**VCS, Enhancer of mRNA-decapping protein 4 in Arabidopsis thaliana**

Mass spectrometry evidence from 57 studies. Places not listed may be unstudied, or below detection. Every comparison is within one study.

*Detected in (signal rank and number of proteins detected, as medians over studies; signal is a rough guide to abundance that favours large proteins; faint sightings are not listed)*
leaf epidermis (Arabidopsis thaliana with Fusarium graminearum)  rank 390 of 3600 (1 study)
leaf epidermis  rank 420 of 3700 (1 study)
cell suspension culture  rank 600 of 4800 (1 study)
mature pollen  rank 640 of 3700 (1 study)
root  rank 930 of 5700 (6 studies, 510 to 1600)
seed  rank 1200 of 7800 (1 study)
cultured cells  rank 870 of 3500 (3 studies, 420 to 1000)
seedling  rank 1100 of 4200 (16 studies, middle half 900 to 1600)
leaf  rank 1100 of 2900 (10 studies, middle half 970 to 1200)
whole plant  rank 1500 of 4600 (5 studies, 880 to 2600)
shoot  rank 1600 of 4400 (5 studies, 1500 to 1900)
dry seed  rank 1300 of 2800 (1 study)
rosette  rank 2100 of 3800 (3 studies, 1400 to 2400)

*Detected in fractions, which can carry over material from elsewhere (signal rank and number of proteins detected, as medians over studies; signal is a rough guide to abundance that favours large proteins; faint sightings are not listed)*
inflorescence, nuclei-enriched extract  rank 550 of 3200 (1 study)
chloroplasts  rank 780 of 3700 (1 study)
cell suspension culture, soluble fraction  rank 1300 of 6000 (1 study)
seed, monosomes  rank 1300 of 5900 (1 study)
seed, polysomes  rank 1500 of 5300 (1 study)

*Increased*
rosette leaves of Arabidopsis thaliana Col-0 plants; combined high light and chilling stress (72 h) vs control conditions, in Col-0: 1.6-fold (n=3)

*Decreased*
whole seedlings of Arabidopsis thaliana Col-0 grown 3 days in the dark; 48 h white light vs 0 h (etiolated): 1.7-fold (n=3)
whole seedlings of Arabidopsis thaliana Col-0 grown 3 days in the dark; 72 h white light vs 0 h (etiolated): 1.8-fold (n=3)
whole seedlings of Arabidopsis thaliana Col-0 grown 3 days in the dark; 96 h white light vs 0 h (etiolated): 1.7-fold (n=3)
axenic Arabidopsis thaliana seedlings grown in vitro for 24 days; chs5 mutant vs Col-0 wild type, both mock-inoculated: 2.2-fold (n=3)

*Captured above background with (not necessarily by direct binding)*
transgenic Arabidopsis thaliana seedlings expressing TurboID fusions, grown 16 days on 14N or 15N medium; BIN2-YFP-TurboID vs YFP-YFP-TurboID proximity labeling: 9.6-fold (n=2)
immunoprecipitates from mitochondria-enriched fractions of Arabidopsis thaliana seedlings; RPL18 pull-down vs Col-0 control: quantified only in RPL18 IP (n=2)
anti-GFP pull-downs from Arabidopsis thaliana seedlings; GFP-AGO1 pull-down vs Col-0 (no GFP) control pull-down, both after 1 h at 37°C: 11-fold (n=4)
AtGRP7 RNA-bait pull-downs from nuclear protein extract of Arabidopsis thaliana seedlings vs empty-bead pull-downs from nuclear protein extract of Arabidopsis thaliana seedlings; AtGRP7 RNA bait pull-down vs empty beads: 2.6-fold (n=4)
streptavidin pull-downs from biotin-treated rhm1-1 mutant seedlings expressing TurboID-YFP-LTI6b vs streptavidin pull-downs from biotin-treated rhm1-1 mutant seedlings without TurboID construct; TurboID-YFP-LTI6b pull-down vs untagged rhm1-1 background: 2.5-fold (n=3)

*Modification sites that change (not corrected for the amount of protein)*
S1141 phosphorylation (Q9LTT8): Arabidopsis thaliana suspension cell cultures; phosphate vs phosphate-starved: quantified only in phosphate (n=4)
S712 and/or S713 phosphorylation (Q9LTT8): Arabidopsis thaliana suspension cell cultures; phosphate vs phosphate-starved: 8.2-fold higher (n=4)
S824 phosphorylation (Q9LTT8): Arabidopsis thaliana suspension cell cultures; phosphate vs phosphate-starved: 2.3-fold higher (n=4)
S824 phosphorylation (Q9LTT8): Arabidopsis thaliana suspension cell cultures; phosphate vs phosphite: 2.7-fold higher (n=3)
S830 phosphorylation (Q9LTT8): Arabidopsis thaliana suspension cell cultures; phosphate vs phosphate-starved: 2.2-fold higher (n=4)
S830 phosphorylation (Q9LTT8): Arabidopsis thaliana suspension cell cultures; phosphate vs phosphite: 3.3-fold higher (n=3)
S88 phosphorylation (Q9LTT8): Arabidopsis thaliana suspension cell cultures; phosphate vs phosphate-starved: 4.6-fold higher (n=4)
S88 phosphorylation (Q9LTT8): Arabidopsis thaliana suspension cell cultures; phosphite vs phosphate-starved: 2.4-fold higher (n=3)
S98 phosphorylation (Q9LTT8): Arabidopsis thaliana suspension cell cultures; phosphate vs phosphate-starved: 2.9-fold higher (n=4)
T1146 phosphorylation (Q9LTT8): Arabidopsis thaliana suspension cell cultures; phosphate vs phosphate-starved: quantified only in phosphate (n=4)
T1152 phosphorylation (Q9LTT8): Arabidopsis thaliana suspension cell cultures; phosphate vs phosphate-starved: 16-fold higher (n=4)
T86 phosphorylation (Q9LTT8): Arabidopsis thaliana suspension cell cultures; phosphate vs phosphate-starved: 6.5-fold higher (n=4)